Chlorocebus sabaeus NUP35 – Nucleoporin NUP53 [A0A0D9RJL0]

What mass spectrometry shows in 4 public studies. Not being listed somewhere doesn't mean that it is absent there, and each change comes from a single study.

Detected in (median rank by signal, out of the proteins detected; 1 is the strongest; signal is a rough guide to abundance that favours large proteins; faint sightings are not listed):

* COS-7 cells; rank 1800 of 7900 (1 study)
* Vero E6 cells (Chlorocebus sabaeus with Severe acute respiratory syndrome coronavirus 2); rank 1400 of 4400 (3 studies, 940 to 4100)
* Vero E6 cells; rank 2600 of 5100 (2 studies, 860 to 4300)